Title: BLI – Protein BLISTER, Arabidopsis thaliana

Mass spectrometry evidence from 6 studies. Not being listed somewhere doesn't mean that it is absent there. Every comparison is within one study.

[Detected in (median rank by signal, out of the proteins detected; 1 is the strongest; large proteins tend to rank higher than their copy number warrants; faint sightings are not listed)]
- seedling; #3000 of 6100 (4 studies, 1200 to 4200)
- whole plant; #4300 of 10000 (1 study)

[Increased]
- Arabidopsis thaliana plants | nitrogen starvation vs control with nitrogen, in atg7 knockout | 2.1-fold (n=4)

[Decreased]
- whole seedlings of Arabidopsis thaliana Col-0 grown 3 days in the dark | 72 h white light vs 0 h (etiolated) | 1.6-fold (n=3)
- whole seedlings of Arabidopsis thaliana Col-0 grown 3 days in the dark | 96 h white light vs 0 h (etiolated) | 1.9-fold (n=3)